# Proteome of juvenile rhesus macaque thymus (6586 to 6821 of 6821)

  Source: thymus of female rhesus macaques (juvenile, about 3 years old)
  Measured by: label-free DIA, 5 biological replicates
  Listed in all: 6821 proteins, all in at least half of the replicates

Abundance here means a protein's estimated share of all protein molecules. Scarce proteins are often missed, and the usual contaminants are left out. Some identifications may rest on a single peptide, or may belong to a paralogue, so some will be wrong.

  USP28, Ubiquitin carboxyl-terminal hydrolase 28 | 1.5 ppm
  SRGAP2, SLIT-ROBO Rho GTPase-activating protein 2 | 1.5 ppm
  PISD, Phosphatidylserine decarboxylase proenzyme, mitochondrial | 1.5 ppm
  SUPT3H, SPT3 homolog, SAGA and STAGA complex component | 1.5 ppm
  A0A1D5QN59 | 1.4 ppm
  F7GKC7 | 1.4 ppm
  SMPD2, Sphingomyelin phosphodiesterase 2 | 1.4 ppm
  RILPL2, RILP-like protein 2 | 1.4 ppm
  MON1A, Vacuolar fusion protein MON1 homolog | 1.4 ppm
  TAF8, Transcription initiation factor TFIID subunit 8 | 1.4 ppm
  TTK, Dual specificity protein kinase TTK | 1.4 ppm
  CARD6, Caspase recruitment domain family member 6 | 1.4 ppm
  F6WW12 | 1.4 ppm
  PVALB, Parvalbumin | 1.4 ppm
  A0A1D5QVA3 | 1.4 ppm
  IPO11, Importin-11 | 1.4 ppm
  TCF3, Transcription factor E2-alpha | 1.4 ppm
  ZNRF2, E3 ubiquitin-protein ligase ZNRF2 | 1.4 ppm
  CENPT, Centromere protein T | 1.4 ppm
  POLN, DNA polymerase nu | 1.4 ppm
  F6TKM4 | 1.4 ppm
  PWWP2A, PWWP domain containing 2A | 1.4 ppm
  A0A1D5RDI2 | 1.4 ppm
  KLNJ, Kallikrein J | 1.4 ppm
  VASN, Vasorin | 1.4 ppm
  UTP6, U3 small nucleolar RNA-associated protein 6 homolog | 1.4 ppm
  VGLL4, Vestigial like family member 4 | 1.4 ppm
  MYCT1, MYC target 1 | 1.4 ppm
  FNDC3A, Fibronectin type-III domain-containing protein 3A | 1.4 ppm
  PLSCR4, Phospholipid scramblase | 1.4 ppm
  EGK_00396, Low density lipoprotein receptor adapter protein 1 | 1.4 ppm
  SCYL3, Protein-associating with the carboxyl-terminal domain of ezrin | 1.4 ppm
  G7MI49 | 1.4 ppm
  CHAC2, Gamma-glutamylcyclotransferase | 1.4 ppm
  CAMKK2, calcium/calmodulin-dependent protein kinase | 1.4 ppm
  SDF2, Stromal cell-derived factor 2 | 1.4 ppm
  GCFC2, GC-rich sequence DNA-binding factor 2 | 1.4 ppm
  A0A1D5QGE3 | 1.4 ppm
  TRABD, TraB domain containing | 1.3 ppm
  RAD51AP1, RAD51 associated protein 1 | 1.3 ppm
  STK11IP, Serine/threonine-protein kinase 11-interacting protein | 1.3 ppm
  NOL8, Nucleolar protein 8 | 1.3 ppm
  A0A1D5R1R9 | 1.3 ppm
  EGK_20901, E3 ubiquitin-protein ligase XIAP | 1.3 ppm
  YJU2, Splicing factor YJU2 | 1.3 ppm
  MICAL3, F-actin monooxygenase | 1.3 ppm
  SLC2A4, Solute carrier family 2, facilitated glucose transporter member 4 | 1.3 ppm
  DIPK2A, Divergent protein kinase domain 2A | 1.3 ppm
  PIK3IP1, Phosphoinositide-3-kinase-interacting protein 1 | 1.3 ppm
  SNX30, Sorting nexin-30 | 1.3 ppm
  VTI1A, Vesicle transport through interaction with t-SNAREs homolog 1A | 1.3 ppm
  EGK_05281, tRNA (32-2'-O)-methyltransferase regulator THADA | 1.3 ppm
  SERGEF, Secretion-regulating guanine nucleotide exchange factor | 1.3 ppm
  LOC719341, GON-4-like protein | 1.3 ppm
  A0A1D5QV47 | 1.3 ppm
  EGK_19758, Perforin-1 | 1.3 ppm
  F7EU71 | 1.3 ppm
  A0A1D5Q730 | 1.3 ppm
  F6S5A2 | 1.3 ppm
  RETN, Resistin | 1.3 ppm
  F7AKV2 | 1.3 ppm
  A4LAA8, 2-5A-dependent ribonuclease | 1.3 ppm
  ZNF451, E3 SUMO-protein ligase ZNF451 | 1.3 ppm
  F7GMQ6 | 1.3 ppm
  A0A1D5Q4U7 | 1.3 ppm
  A0A1D5Q4X0 | 1.3 ppm
  PIGN, GPI ethanolamine phosphate transferase 1 | 1.3 ppm
  F7EXV9 | 1.2 ppm
  EGK_11446, Myotubularin-related protein 14 | 1.2 ppm
  CDC42EP3, CDC42 effector protein 3 | 1.2 ppm
  EGK_05434, Dysferlin | 1.2 ppm
  ABCC4, Multidrug resistance-associated protein 4 | 1.2 ppm
  TANC1, Protein TANC1 isoform 1 | 1.2 ppm
  CADM3, Cell adhesion molecule 3 | 1.2 ppm
  MED31, Mediator of RNA polymerase II transcription subunit 31 | 1.2 ppm
  A0A1D5Q9D8 | 1.2 ppm
  ZNF672, Zinc finger protein 672 | 1.2 ppm
  HECTD4, HECT domain E3 ubiquitin protein ligase 4 | 1.2 ppm
  SLC5A6, Sodium-dependent multivitamin transporter | 1.2 ppm
  KIAA2013, KIAA2013 | 1.2 ppm
  A0A1D5QQL8 | 1.2 ppm
  KLHL42, Kelch-like protein 42 | 1.2 ppm
  A0A1D5Q108 | 1.2 ppm
  STAP1, Signal transducing adaptor family member 1 | 1.2 ppm
  CORO2A, Coronin | 1.2 ppm
  UTP25, U3 small nucleolar RNA-associated protein 25 homolog | 1.2 ppm
  A0A1D5R280 | 1.2 ppm
  AFF3, ALF transcription elongation factor 3 | 1.2 ppm
  ZNF79, Zinc finger protein 79 | 1.2 ppm
  MRS2, Magnesium transporter | 1.2 ppm
  NUDT8, Nucleoside diphosphate-linked moiety X motif 8, mitochondrial | 1.2 ppm
  A0A1D5Q7H2 | 1.2 ppm
  FSTL1, Follistatin-related protein 1 | 1.2 ppm
  F6YIT3 | 1.2 ppm
  LPL, Lipoprotein lipase | 1.2 ppm
  CRNN, Cornulin | 1.1 ppm
  UBN1, Ubinuclein-1 | 1.1 ppm
  CD276, CD276 antigen | 1.1 ppm
  LPCAT2, Lysophosphatidylcholine acyltransferase 2 | 1.1 ppm
  PLXND1, Plexin-D1 | 1.1 ppm
  NCKAP5L, NCK associated protein 5 like | 1.1 ppm
  F6YYY3 | 1.1 ppm
  TCAF1, TRPM8 channel associated factor 1 | 1.1 ppm
  ZER1, Protein zer-1 homolog | 1.1 ppm
  F7HU19, Immunoglobulin kappa variable 4-1 | 1.1 ppm
  MYOC, Myocilin | 1.1 ppm
  EGK_01827, Sushi domain-containing protein | 1.1 ppm
  F7H529 | 1.1 ppm
  SLC4A4, Anion exchange protein | 1.1 ppm
  SLC39A14, Metal cation symporter ZIP14 | 1.1 ppm
  SFXN5, Sidoreflexin | 1.1 ppm
  EGK_17670, Ubiquitin-like protein 7 | 1.1 ppm
  EP300, histone acetyltransferase | 1.1 ppm
  IFIT1B, Interferon-induced protein with tetratricopeptide repeats 1B | 1.1 ppm
  TAX1BP1, Tax1 binding protein 1 | 1.1 ppm
  ARID5B, AT-rich interactive domain-containing protein 5B | 1.1 ppm
  PPFIA2, PTPRF interacting protein alpha 2 | 1.1 ppm
  PSTPIP2, Proline-serine-threonine phosphatase interacting protein 2 | 1.1 ppm
  A0A1D5QQR2 | 1 ppm
  SUPT20H, SPT20 homolog, SAGA complex component | 1 ppm
  AATF, Apoptosis antagonizing transcription factor | 1 ppm
  EGK_03717, Cyclic AMP-dependent transcription factor ATF-7 | 1 ppm
  A0A1D5QXI9 | 1 ppm
  TBCEL, Tubulin-specific chaperone cofactor E-like protein | 1 ppm
  SERPINA7, Alpha-1-antitrypsin | 1 ppm
  EGK_00105, 45 kDa calcium-binding protein | 1 ppm
  PDGFRB, Platelet-derived growth factor receptor beta | 1 ppm
  C4BPB, Complement component 4 binding protein beta | 1 ppm
  CEP83, Centrosomal protein 83 | 1 ppm
  A0A1D5QCE9 | 1 ppm
  COL28A1, Collagen alpha-1(XXVIII) chain | 1 ppm
  PANK2, pantothenate kinase | 1 ppm
  A0A1D5QD33 | 0.99 ppm
  A8CZ27, Coagulation factor IX | 0.99 ppm
  A0A1D5Q858 | 0.99 ppm
  F7B194 | 0.98 ppm
  GPN3, GPN-loop GTPase 3 | 0.98 ppm
  KANK3, KN motif and ankyrin repeat domains 3 | 0.98 ppm
  LRRC25, Leucine rich repeat containing 25 | 0.98 ppm
  NUDT17, Nudix hydrolase 17 | 0.97 ppm
  HAUS7, HAUS augmin like complex subunit 7 | 0.97 ppm
  EGK_03928, Tetraspanin | 0.96 ppm
  ATAD5, ATPase family AAA domain-containing protein 5 | 0.96 ppm
  A0A1D5RJP1 | 0.95 ppm
  PXDN, Peroxidasin | 0.95 ppm
  FLRT2, Fibronectin leucine rich transmembrane protein 2 | 0.94 ppm
  MTFR1, Mitochondrial fission regulator | 0.94 ppm
  ICOSLG, ICOS ligand | 0.94 ppm
  GGT7, Glutathione hydrolase | 0.94 ppm
  MRM1, rRNA methyltransferase 1, mitochondrial | 0.93 ppm
  PAM, Peptidylglycine alpha-amidating monooxygenase | 0.93 ppm
  A0A1D5QWZ2 | 0.92 ppm
  A0A1D5R8E1 | 0.92 ppm
  DYM, Dymeclin | 0.92 ppm
  ITFG2, Integrin alpha FG-GAP repeat containing 2 | 0.91 ppm
  SCOC, Short coiled-coil protein | 0.91 ppm
  ST3GAL6, Type 2 lactosamine alpha-2,3-sialyltransferase | 0.91 ppm
  NOTCH3, Neurogenic locus notch homolog protein 3 | 0.9 ppm
  DHX32, Putative pre-mRNA-splicing factor ATP-dependent RNA helicase DHX32 | 0.9 ppm
  EPC1, Enhancer of polycomb homolog | 0.9 ppm
  A0A1D5Q4K2 | 0.89 ppm
  A0A1D5Q2U4 | 0.88 ppm
  TARBP1, tRNA (guanosine(18)-2'-O)-methyltransferase TARBP1 | 0.88 ppm
  NRDE2, Nuclear exosome regulator NRDE2 | 0.87 ppm
  CBX7, Chromobox 7 | 0.85 ppm
  B4GALT7, Beta-1,4-galactosyltransferase | 0.84 ppm
  ENPP5, Ectonucleotide pyrophosphatase/phosphodiesterase family member 5 | 0.84 ppm
  F7FER0 | 0.83 ppm
  RIPOR1, Rho family-interacting cell polarization regulator 1 | 0.83 ppm
  CUL9, Cullin 9 | 0.83 ppm
  MMS22L, Protein MMS22-like | 0.82 ppm
  TRIO, non-specific serine/threonine protein kinase | 0.81 ppm
  SACS, Sacsin | 0.81 ppm
  ANKZF1, tRNA endonuclease ANKZF1 | 0.81 ppm
  EPN2, Epsin 2 | 0.81 ppm
  ATAT1, Chromosome 4 C6orf136 homolog | 0.8 ppm
  ZC3H12D, Zinc finger CCCH-type containing 12D | 0.78 ppm
  LRIF1, Ligand dependent nuclear receptor interacting factor 1 | 0.78 ppm
  DSG3, Desmoglein 3 | 0.77 ppm
  EPB41L5, Band 4.1-like protein 5 | 0.77 ppm
  EGK_08248, Myosin phosphatase Rho interacting protein | 0.76 ppm
  MTG2, Mitochondrial ribosome-associated GTPase 2 | 0.74 ppm
  F7E5D7 | 0.74 ppm
  EGK_06682, exo-alpha-sialidase | 0.73 ppm
  A0A1D5QNH0 | 0.73 ppm
  GSKIP, GSK3B interacting protein | 0.72 ppm
  CYP4F11, Cytochrome P450 family 4 subfamily F member 11 | 0.71 ppm
  GFRA1, GDNF family receptor alpha-1 | 0.7 ppm
  A0A1D5QSS2 | 0.7 ppm
  A0A1D5QGP3 | 0.69 ppm
  KIF18A, Kinesin-like protein | 0.67 ppm
  MMP8, Matrix metallopeptidase 8 | 0.66 ppm
  EGK_15418, Testis-specific Y-encoded-like protein 1 | 0.65 ppm
  MTHFR, Methylenetetrahydrofolate reductase | 0.64 ppm
  A0A1D5Q7L2 | 0.64 ppm
  DOP1A, DOP1 leucine zipper like protein A | 0.62 ppm
  DHX58, RNA helicase | 0.61 ppm
  EGK_18504, Serpin domain-containing protein | 0.61 ppm
  NXN, Nucleoredoxin | 0.61 ppm
  F7HP86, Zinc finger and BTB domain-containing protein 20 | 0.61 ppm
  FBLIM1, Filamin-binding LIM protein 1 | 0.6 ppm
  ZNF107, Zinc finger protein 107 | 0.6 ppm
  ZNF654, Zinc finger protein 654 | 0.6 ppm
  A0A1D5RBF7 | 0.58 ppm
  A0A1D5R9S7 | 0.58 ppm
  EGK_08028, Serine/threonine-protein kinase haspin | 0.58 ppm
  GTF2H1, General transcription factor IIH subunit 1 | 0.58 ppm
  PBK, PDZ binding kinase | 0.57 ppm
  LRRC14, Leucine-rich repeat-containing protein 14 | 0.56 ppm
  FBXL8, F-box/LRR-repeat protein 8 | 0.53 ppm
  EGK_03533, Glucoside xylosyltransferase 1 | 0.53 ppm
  ARHGEF17, Rho guanine nucleotide exchange factor 17 | 0.51 ppm
  LOC713027, Alpha-amylase | 0.49 ppm
  LONP2, Lon protease homolog 2, peroxisomal | 0.49 ppm
  PINX1, PIN2 (TERF1) interacting telomerase inhibitor 1 | 0.48 ppm
  F7AQG8 | 0.45 ppm
  SULT1C4, Sulfotransferase | 0.45 ppm
  SLC6A6, Transporter | 0.44 ppm
  A0A1D5QCE7 | 0.43 ppm
  FBXW5, F-box and WD repeat domain containing 5 | 0.43 ppm
  FBXW9, F-box/WD repeat-containing protein 9 | 0.43 ppm
  MYO5B, Unconventional myosin-Vb | 0.43 ppm
  F13B, Coagulation factor XIII B chain | 0.42 ppm
  MIER3, MIER family member 3 | 0.41 ppm
  EGK_09045, ubiquitinyl hydrolase 1 | 0.41 ppm
  PLXNC1, Plexin C1 | 0.4 ppm
  FBN1, Fibrillin-1 | 0.37 ppm
  SLC66A2, Solute carrier family 66 member 2 | 0.37 ppm
  MTSS2, MTSS I-BAR domain containing 2 | 0.37 ppm
  CCDC126, Coiled-coil domain containing 126 | 0.36 ppm
  EGK_13944, GATA zinc finger domain-containing protein 1 | 0.36 ppm
  SLC25A21, Mitochondrial 2-oxodicarboxylate carrier | 0.34 ppm
  GNAO1, Guanine nucleotide-binding protein G(o) subunit alpha | 0.27 ppm
  EGK_13712, Thyroglobulin type-1 domain-containing protein | 0.26 ppm
  TCAF2, TRPM8 channel associated factor 2 | 0.17 ppm
  LOC714265, Zinc finger protein 141 | 0.15 ppm